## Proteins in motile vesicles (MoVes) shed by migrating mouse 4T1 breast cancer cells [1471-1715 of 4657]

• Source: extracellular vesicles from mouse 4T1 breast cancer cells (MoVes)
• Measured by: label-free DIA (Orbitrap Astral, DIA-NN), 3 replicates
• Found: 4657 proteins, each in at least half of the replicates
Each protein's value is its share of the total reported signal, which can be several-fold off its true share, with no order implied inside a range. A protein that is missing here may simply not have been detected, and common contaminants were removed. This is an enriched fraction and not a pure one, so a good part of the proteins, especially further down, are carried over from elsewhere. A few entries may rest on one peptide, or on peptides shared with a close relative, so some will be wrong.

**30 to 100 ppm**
• Abca3
• Abcg2
• Acaa1a
• Ace
• Acot8
• Acp6
• Acta1
• Adamts1
• Alg10b
• Alg8
• Ankh
• Ankzf1
• Apeh
• Aqp1
• Arhgap1
• Arhgap5
• Arpc5l
• Asns
• Atad1
• Atp11b
• Atp6ap2
• Atp6v1a
• Atp9a
• Atpaf1
• Bles03
• C1galt1c1
• Cand1
• Cant1
• Casp3
• Ccbe1
• Ccdc88a
• Ccn1
• Cct3
• Cd38
• Cept1
• Chchd2
• Ckb
• Clcc1
• Cln5
• Coasy
• Col16a1
• Coro1b
• Csf1
• Cwh43
• Ddx20
• Decr1
• Dhcr7
• Dmxl1
• Dohh
• Dpm3
• Dpysl2
• Efcab14
• Eif3b
• Eif4g1
• Eif4h
• Eif6
• Elac2
• Elovl5
• Elovl7
• Emc8
• Emp2
• Eno3
• Entpd6
• Ephb4
• Ergic2
• Etf1
• Etfa
• Extl3
• FAM120A
• Fam3a
• Fbxo2
• Fech
• Fkrp
• Fpgs
• Frmd6
• Fuca2
• Fzd6
• Galnt10
• Gars1
• Gdpd5
• Gnl1
• Gnptab
• Golm1
• Grb2
• H2-Q8
• Hccs
• Hmgcs1
• Hnrnpa2b1
• Igsf9
• Ikbip
• Il1rap
• Impa1
• Inpp5a
• Ipo7
• Iscu
• Itch
• Itga7
• Itgb3
• Kdelr3
• Kdsr
• Keap1
• Kif14
• Krtcap2
• Lama3
• Lamtor4
• Lbr
• Ldhb
• Lemd2
• Lgals8
• Lgmn
• Lhfpl6
• Lrp8
• Magoh
• Mat2a
• Me3
• Micos13
• Mpp1
• Mpst
• Mrpl32
• Mrps18a
• Mrps18b
• Msh6
• Mtif2
• Myo1b
• Myo1d
• Myo1e
• Myo7a
• Nadk2
• Nap1l4
• Ndufaf4
• Ndufaf5
• Ndufb11
• Noa1
• Npr3
• Nrm
• Nsfl1c
• Nt5c2
• Nup214
• Osmr
• Ostm1
• P2rx4
• Pacsin3
• Paics
• Pard6b
• Pdcd6
• Pdgfa
• Pepd
• Plcd3
• Plekha7
• Polg2
• Pon3
• Preb
• Psen1
• Psmb2
• Psme1
• Ptges3
• Ptprf
• Pura
• Rab18
• Rab1b
• Rab31
• Rab32
• Rab5a
• Rabif
• Rad23b
• Rars2
• Rasa3
• Rcc1l
• Rhbdf2
• Rhoc
• Rhot1
• Rmnd1
• Rnaset2a
• Rpl23
• Rpl4
• Rplp0
• Rps9
• Rpsa
• Rras2
• Rrm2
• Rtn4ip1
• Rwdd1
• S100a4
• Scp2
• Sec22b
• Sec62
• Sec63
• Sema4c
• Septin11
• Set
• Sf3b3
• Sgms2
• Sigirr
• Skic2
• Skic3
• Skp1
• Slc16a13
• Slc20a1
• Slc25a44
• Slc35b1
• Slc35f6
• Slc39a10
• Slc6a9
• Slc9a6
• Slirp
• Soat1
• Sppl2b
• Spryd7
• Sqor
• Sqstm1
• Srp9
• Sspn
• St3gal2
• Sts
• Stxbp3
• Sumo2
• Sun2
• Syncrip
• Synj2bp
• Syvn1
• Tbk1
• Timm17b
• Timm23
• Timm8a1
• Timp1
• Timp2
• Tm2d2
• Tm7sf3
• Tmco1
• Tmem104
• Tmem11
• Tmem131
• Tmem138
• Tmem176a
• Tmem258
• Tmem63b
• Tmx2
• Top1
• Tubb4b
• Txndc15
• Upf1
• Vps33a
• Vps4a
• Ykt6
• Znf512